Bordetella pertussis BP1924 (Probable TetR-family transcriptional regulator)

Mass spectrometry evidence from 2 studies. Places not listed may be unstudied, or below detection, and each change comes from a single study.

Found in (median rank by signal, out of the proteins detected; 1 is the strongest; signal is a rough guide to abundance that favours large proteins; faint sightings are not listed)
- cultured cells [rank 1300 of 2300 (1 study)]

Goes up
- hfq deletion vs wild type, both in iron-replete medium — Bordetella pertussis Tohama I cultured in Steiner-Scholte medium — quantified only in hfq mutant iron-replete (n=4)

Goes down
- iron-depleted vs iron-replete medium, hfq mutant — Bordetella pertussis Tohama I cultured in Steiner-Scholte medium — quantified only in hfq mutant iron-replete (n=4)